nfs1 – Cysteine desulfurase, Danio rerio [Q1LYQ9]

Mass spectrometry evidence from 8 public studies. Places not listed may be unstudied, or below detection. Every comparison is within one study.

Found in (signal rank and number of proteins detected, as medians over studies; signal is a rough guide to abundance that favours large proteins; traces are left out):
* sperm  no. 400 of 4700 (1 study)
* ventricle  no. 890 of 5000 (1 study)
* embryo  no. 910 of 3800 (1 study)
* atrium  no. 1200 of 5300 (1 study)
* PAC2 cells  no. 1400 of 6400 (1 study)
* eye  no. 1500 of 2700 (1 study)
* larval trunk  no. 2400 of 5700 (1 study)
* liver  no. 2400 of 5200 (1 study)

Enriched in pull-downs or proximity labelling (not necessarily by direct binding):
* AHA-labeled (4 mM, 48 h) vs unlabeled control — BONCAT (DBCO-agarose click) pull-downs from whole zebrafish larvae — 6-fold (n=3)